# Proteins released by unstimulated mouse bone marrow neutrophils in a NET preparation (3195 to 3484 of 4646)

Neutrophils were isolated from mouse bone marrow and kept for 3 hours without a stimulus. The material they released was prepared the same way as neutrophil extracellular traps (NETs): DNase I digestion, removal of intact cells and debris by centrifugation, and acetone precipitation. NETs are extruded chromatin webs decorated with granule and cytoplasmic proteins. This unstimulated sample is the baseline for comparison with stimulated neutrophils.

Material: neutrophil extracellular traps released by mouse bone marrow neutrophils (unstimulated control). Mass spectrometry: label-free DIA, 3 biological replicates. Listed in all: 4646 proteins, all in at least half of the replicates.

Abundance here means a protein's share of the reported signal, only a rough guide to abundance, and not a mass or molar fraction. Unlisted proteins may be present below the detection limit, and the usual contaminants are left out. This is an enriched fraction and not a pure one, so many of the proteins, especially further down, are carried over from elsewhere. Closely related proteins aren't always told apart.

Rank,Symbol,Accession,Abundance (ppm),Found in
3195,Terf2ip,Q91VL8,14,3/3
3196,Crtc2,Q3U182,14,3/3
3197,Plxnc1,Q9QZC2,14,3/3
3198,Nadk2,Q8C5H8,14,3/3
3199,Map4k1,P70218,14,3/3
3200,Stx2,Q00262,14,3/3
3201,Trim21,Q62191,14,3/3
3202,Nherf2,Q9JHL1,14,3/3
3203,Rheb,Q921J2,14,3/3
3204,Kin,Q8K339,14,3/3
3205,Tmx3,Q8BXZ1,14,3/3
3206,Tnpo2,Q99LG2,14,3/3
3207,Wdr33,Q8K4P0,13,3/3
3208,Abcg2,Q7TMS5,13,3/3
3209,Dgat1,Q9Z2A7,13,3/3
3210,Ss18,Q62280,13,3/3
3211,Sbno1,Q689Z5,13,3/3
3212,Zcchc8,Q9CYA6,13,3/3
3213,Ppif,Q99KR7,13,3/3
3214,Lgmn,O89017,13,3/3
3215,Stard7,Q8R1R3,13,3/3
3216,Wdr76,A6PWY4,13,3/3
3217,Cmc2,Q8K199,13,3/3
3218,Prcc,Q9EQC8,13,3/3
3219,Trim16,Q99PP9,13,3/3
3220,Uqcrfs1,Q9CR68,13,3/3
3221,Hikeshi,Q9DD02,13,3/3
3222,Wdr18,Q4VBE8,13,3/3
3223,Nop9,Q8BMC4,13,3/3
3224,Taf1,Q80UV9,13,3/3
3225,Ap5b1,Q3TAP4,13,3/3
3226,Slc25a3,Q8VEM8,13,3/3
3227,Tox4,Q8BU11,13,3/3
3228,Haus6,Q6NV99,13,3/3
3229,Naa35,Q6PHQ8,13,3/3
3230,Nabp2,Q8R2Y9,13,3/3
3231,Znf830,Q8R1N0,13,3/3
3232,Mogs,Q80UM7,13,3/3
3233,Megf9,Q8BH27,13,3/3
3234,Strn4,P58404,13,3/3
3235,Rtf2,Q99K95,13,3/3
3236,Tatdn1,Q6P8M1,13,3/3
3237,Nup62,Q63850,13,3/3
3238,Irf9,Q61179,13,3/3
3239,Acox3,Q9EPL9,13,3/3
3240,Gga3,Q8BMI3,13,3/3
3241,Uqcrc1,Q9CZ13,13,3/3
3242,Gmeb1,Q9JL60,13,3/3
3243,Col1a1,P11087,13,3/3
3244,Rapgef6,A0A5F8MPT3,13,3/3
3245,Zdhhc5,Q8VDZ4,13,3/3
3246,Sp140,Q6NSQ5,13,3/3
3247,Brd2,Q7JJ13,13,3/3
3248,Rabl6,Q5U3K5,13,3/3
3249,Map3k2/Map3k3,Q61083,13,3/3
3250,Tst,P52196,13,3/3
3251,Rngtt,O55236,13,3/3
3252,Msl1,Q6PDM1,13,3/3
3253,Golga3,P55937,13,3/3
3254,Rnf2,Q9CQJ4,13,3/3
3255,Kpna2,P52293,13,3/3
3256,Zwilch,Q8R060,13,3/3
3257,Acot8,P58137,13,3/3
3258,Nfatc3,P97305,13,3/3
3259,Mrfap1,Q9CQL7,13,3/3
3260,Sec61a1,P61620,13,3/3
3261,Znf143,O70230,13,3/3
3262,Avl9,Q80U56,13,3/3
3263,Heatr5b,Q8C547,13,3/3
3264,Mpeg1,A1L314,13,3/3
3265,S100a4,P07091,13,3/3
3266,Mboat7,Q8CHK3,13,3/3
3267,Fgd4,Q91ZT5,13,3/3
3268,Sp110,Q8BVK9,13,3/3
3269,Map3k5,O35099,13,3/3
3270,Dis3l2,Q8CI75,13,3/3
3271,Atxn3,Q9CVD2,13,3/3
3272,Nt5c3b,Q3UFY7,13,3/3
3273,Ddhd2,Q80Y98,13,3/3
3274,Mast3,Q3U214,13,3/3
3275,Dennd3,A2RT67,13,3/3
3276,Ints2,Q80UK8,13,3/3
3277,Idi1,P58044,13,3/3
3278,Stxbp5l,Q5DQR4,13,2/3
3279,Adgrv1,Q8VHN7,13,3/3
3280,Spp1,P10923,13,3/3
3281,Galnt2,Q6PB93,13,3/3
3282,Wdr11,Q8K1X1,13,3/3
3283,Ubxn6,Q99PL6,13,3/3
3284,Rwdd1,Q9CQK7,13,3/3
3285,Khdc4,Q3TCX3,13,3/3
3286,Brat1,Q8C3R1,12,3/3
3287,Zfyve1,Q810J8,12,3/3
3288,Traf7,Q922B6,12,3/3
3289,Abcf3,Q8K268,12,3/3
3290,Gbp7,Q91Z40,12,3/3
3291,Rfc3,Q8R323,12,3/3
3292,Lrch1,P62046,12,3/3
3293,Commd7,Q8BG94,12,3/3
3294,Dnttip1,Q99LB0,12,3/3
3295,Notch2,O35516,12,3/3
3296,Zfr,O88532,12,3/3
3297,Epb41l3,Q9WV92,12,3/3
3298,Tmed2,Q9R0Q3,12,3/3
3299,Ankzf1,Q80UU1,12,3/3
3300,Ypel5,P62700,12,3/3
3301,Cracr2a,Q3UP38,12,3/3
3302,Pus10,Q9D3U0,12,3/3
3303,Synrg,Q5SV85,12,3/3
3304,Ubr1,O70481,12,3/3
3305,Vwf,Q8CIZ8,12,3/3
3306,Snx10,Q9CWT3,12,3/3
3307,Sos2,Q02384,12,3/3
3308,Bnip2,O54940,12,3/3
3309,Eef1akmt1,Q9CY45,12,3/3
3310,Bag2,Q91YN9,12,3/3
3311,Dctn5,Q9QZB9,12,3/3
3312,Xrcc6,P23475,12,3/3
3313,Ralbp1,Q62172,12,3/3
3314,Aifm1,Q9Z0X1,12,3/3
3315,Neu1,O35657,12,3/3
3316,Ccdc12,Q8R344,12,3/3
3317,Aldh3a2,P47740,12,3/3
3318,Arid2,E9Q7E2,12,3/3
3319,Trappc2,Q9CQP2,12,3/3
3320,Cyld,Q80TQ2,12,3/3
3321,Sec11a,Q9R0P6,12,3/3
3322,Wdtc1,Q80ZK9,12,3/3
3323,Ighv1-22,A0A075B5V1,12,3/3
3324,Qtrt1,Q9JMA2,12,3/3
3325,Dnph1,Q80VJ3,12,3/3
3326,Stx8,O88983,12,3/3
3327,Ubap1,Q8BH48,12,3/3
3328,Map3k15,A2AQW0,12,3/3
3329,Ythdf3,Q8BYK6,12,3/3
3330,Wipi1,Q8R3E3,12,3/3
3331,Tubb2b,Q9CWF2,12,3/3
3332,Sptb,P15508,12,3/3
3333,Sugp1,Q8CH02,12,3/3
3334,Pik3r6,Q3U6Q4,12,3/3
3335,Rabggtb,P53612,12,3/3
3336,Cbll1,Q9JIY2,12,3/3
3337,Slc35c1,Q8BLX4,12,3/3
3338,Acsl4,Q9QUJ7,12,3/3
3339,Coro2a,Q8C0P5,12,3/3
3340,Mkrn1,Q9QXP6,12,3/3
3341,Nufip2,Q5F2E7,12,3/3
3342,Sacm1l,Q9EP69,12,3/3
3343,Dnajc10,Q9DC23,12,3/3
3344,Ranbp2,Q9ERU9,12,3/3
3345,Borcs6,Q9D6W8,12,3/3
3346,Spta1,P08032,12,3/3
3347,Lilrb4a,Q64281,12,3/3
3348,Rmc1,Q8VC42,12,3/3
3349,Ncapd3,Q6ZQK0,12,3/3
3350,Akap17a,A0AAA9WW07,12,3/3
3351,Decr1,Q9CQ62,12,3/3
3352,Keap1,Q9Z2X8,12,3/3
3353,Cemip2,Q5FWI3,12,3/3
3354,Rcor1,Q8CFE3,12,3/3
3355,Sgsh,Q9EQ08,12,3/3
3356,Ubp1,Q811S7,12,3/3
3357,Rcn1,Q05186,12,3/3
3358,Rptor,Q8K4Q0,12,3/3
3359,Xpo6,Q924Z6,12,3/3
3360,Lrrc57,Q9D1G5,12,3/3
3361,Kif4,P33174,12,3/3
3362,Dguok,Q9QX60,12,3/3
3363,Ube2g1,P62254,12,3/3
3364,Acod1,P54987,12,3/3
3365,Tnfaip3,Q60769,12,3/3
3366,Epx,P49290,12,3/3
3367,Znf516,Q7TSH3,12,3/3
3368,Hmgcs1,Q8JZK9,12,3/3
3369,Arhgap18,Q8K0Q5,12,3/3
3370,Kif1c/Kif1a/Kif1b,O35071,12,3/3
3371,Man2a1,P27046,12,3/3
3372,Setd1a,E9PYH6,12,3/3
3373,Kif1b,Q60575,12,3/3
3374,Tbc1d8b,A3KGB4,12,3/3
3375,Siglec12,Q91Y57,12,3/3
3376,Arid1b,E9Q4N7,12,3/3
3377,Bach1,P97302,12,3/3
3378,Rogdi,Q3TDK6,12,3/3
3379,Lamtor1,Q9CQ22,12,3/3
3380,Tfe3,Q64092,12,3/3
3381,Uhrf1,Q8VDF2,12,3/3
3382,Smg8,Q8VE18,12,3/3
3383,Kif15,Q6P9L6,12,3/3
3384,Utrn,E9Q6R7,12,3/3
3385,Exosc5,Q9CRA8,12,3/3
3386,Itgav,P43406,11,3/3
3387,B430306N03Rik,Q6QX36,11,3/3
3388,Uevld,Q3U1V6,11,3/3
3389,Tsc22d2,E9Q7M2,11,3/3
3390,Txnl4a,P83877,11,3/3
3391,Rgs3,Q9DC04,11,3/3
3392,Pank2,Q7M753,11,3/3
3393,Aamdc,Q8R0P4,11,3/3
3394,Mad2l1bp,Q9DCX1,11,3/3
3395,Osbpl8,B9EJ86,11,3/3
3396,Pilrb2,Q2YFS1,11,3/3
3397,Gvin1,Q80SU7,11,3/3
3398,Kti12,Q9D1R2,11,3/3
3399,Scaf11,E9PZM7,11,3/3
3400,Ankrd28,Q505D1,11,3/3
3401,Suclg2,Q9Z2I8,11,3/3
3402,Rbm6,S4R1W5,11,3/3
3403,Dcaf8,Q8N7N5,11,3/3
3404,Sirt1,Q923E4,11,3/3
3405,Scyl1,Q9EQC5,11,3/3
3406,Hdac3,O88895,11,3/3
3407,Git1,Q68FF6,11,3/3
3408,2410004B18Rik,D6RCI4,11,3/3
3409,Cyb5r3,Q9DCN2,11,3/3
3410,Oard1,Q8R5F3,11,3/3
3411,Emilin2,Q8K482,11,3/3
3412,Atp5me,Q06185,11,3/3
3413,Gng5,Q80SZ7,11,3/3
3414,Rhob,P62746,11,3/3
3415,Cd93,O89103,11,3/3
3416,Cfl2,P45591,11,3/3
3417,Nat9,Q3UG98,11,3/3
3418,Tgfb1,P04202,11,3/3
3419,Ints9,Q8K114,11,3/3
3420,Pop1,Q8K205,11,3/3
3421,Ndel1,Q9ERR1,11,3/3
3422,Wdr70,Q3TWF6,11,3/3
3423,Stat4,P42228,11,3/3
3424,Gstm6,O35660,11,3/3
3425,Clasp2,Q8BRT1,11,3/3
3426,Tut1,Q8R3F9,11,3/3
3427,Ephx1,Q9D379,11,3/3
3428,Dcun1d5,Q9CXV9,11,3/3
3429,Fn3krp,Q8K274,11,3/3
3430,Macroh2a2,Q8CCK0,11,3/3
3431,Rab33b,O35963,11,3/3
3432,Wdr55,Q9CX97,11,3/3
3433,Nle1,Q8VEJ4,11,3/3
3434,Ggt5,Q9Z2A9,11,3/3
3435,Ahsa2,Q8N9S3,11,3/3
3436,Tia1,P52912,11,3/3
3437,Brms1,Q99N20,11,3/3
3438,Lbh,Q9CX60,11,3/3
3439,Dus3l,Q91XI1,11,3/3
3440,Fam98a,Q3TJZ6,11,3/3
3441,Icoslg,Q9JHJ8,11,3/3
3442,Taf6,Q62311,11,3/3
3443,Virma,A2AIV2,11,3/3
3444,Mre11,Q61216,11,3/3
3445,Cog4,Q8R1U1,11,3/3
3446,Nqo1,Q64669,11,3/3
3447,Naa30,Q8CES0,11,3/3
3448,Slfn9,B1ARD6,11,3/3
3449,Epn1,Q80VP1,11,3/3
3450,Zc3h15,Q3TIV5,11,3/3
3451,Med30,Q9CQI9,11,3/3
3452,Ing5,Q9D8Y8,11,3/3
3453,Stx17,Q9D0I4,11,3/3
3454,Erlin1,Q91X78,11,3/3
3455,Colgalt1,Q8K297,11,3/3
3456,Pum2,Q80U58,11,3/3
3457,Epg5,Q80TA9,11,3/3
3458,Sepsecs,Q6P6M7,11,3/3
3459,Exosc10,P56960,11,3/3
3460,Pex19,Q8VCI5,11,3/3
3461,Atl3,Q91YH5,11,3/3
3462,Dnaaf10,Q8BGF3,11,3/3
3463,Nup54,Q8BTS4,11,3/3
3464,Vps52,Q8C754,11,3/3
3465,Fam76a,Q922G2,11,3/3
3466,Chmp7,Q8R1T1,11,3/3
3467,Mettl3,Q8C3P7,11,3/3
3468,Irf5,P56477,11,3/3
3469,Zfyve19,Q9DAZ9,11,3/3
3470,Tmed7,D3YZZ5,11,3/3
3471,Atp6ap2,Q9CYN9,11,3/3
3472,Traf3ip3,Q8C0G2,11,3/3
3473,Itga6,Q61739,11,3/3
3474,Nat10,Q8K224,11,3/3
3475,Spast,Q9QYY8,11,3/3
3476,Ccnk,O88874,11,3/3
3477,Rwdd4,Q9CPR1,11,3/3
3478,Csnk1e,Q9JMK2,11,3/3
3479,Wdr73,Q9CWR1,11,3/3
3480,Zmat2,Q9CPW7,11,3/3
3481,Gtf3c4,Q8BMQ2,11,3/3
3482,Elp2,Q91WG4,11,3/3
3483,Tubgcp2,Q921G8,10,3/3
3484,Csnk1g1,Q8BTH8,10,3/3